DEFB1, Beta-defensin 1, Homo sapiens [P60022]

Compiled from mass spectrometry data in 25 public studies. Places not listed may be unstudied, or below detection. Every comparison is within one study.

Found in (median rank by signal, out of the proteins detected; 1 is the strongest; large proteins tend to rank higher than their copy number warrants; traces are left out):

- urine | #120 of 1300 (8 studies, middle half 22 to 300)
- bronchoalveolar lavage fluid | #730 of 2000 (1 study)
- aqueous humor | #460 of 740 (2 studies, 450 to 480)
- amniotic fluid | #850 of 1800 (1 study)
- skin organoid epidermis | #1800 of 7100 (1 study)
- ML-2 cells | #2600 of 5800 (1 study)
- kidney | #1900 of 3000 (1 study)
- PL-21 cells | #2700 of 5700 (1 study)
- Mono-Mac-6 cells | #3100 of 6000 (1 study)
- MM6 cells | #3100 of 5900 (1 study)
- head and neck squamous cell carcinoma tumor | #6300 of 9200 (1 study)

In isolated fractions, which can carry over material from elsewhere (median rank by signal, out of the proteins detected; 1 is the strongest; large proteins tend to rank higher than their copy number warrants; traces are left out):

- urine, extracellular vesicles | #26 of 1100 (5 studies, 6 to 88)
- blood plasma, perchloric acid-soluble fraction | #130 of 660 (1 study)
- LS1034 cells, culture medium | #580 of 5700 (1 study)

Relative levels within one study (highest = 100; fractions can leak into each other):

- HCC1187 cells 100, HCC70 cells 80, HCC1937 cells 25, HCC1569 cells 13, down to MCF7 cells 8
- ML-2 cells 100, PL-21 cells 93, MM6 cells 69, Mono-Mac-6 cells 69, down to MM1 cells 24
- NCI-H1437 cells culture medium 100, NCI-H1975 cells culture medium 23

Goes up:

- CKD stage 3 vs healthy controls [urine of adult people]: 10-fold (n=6)

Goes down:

- CKD stage 5 vs CKD stage 1 [urine of adult people]: 5.3-fold (n=9)
- recipients 4 weeks after transplantation vs donors before transplantation [urine of people in living kidney transplantation]: 2.1-fold (n=23)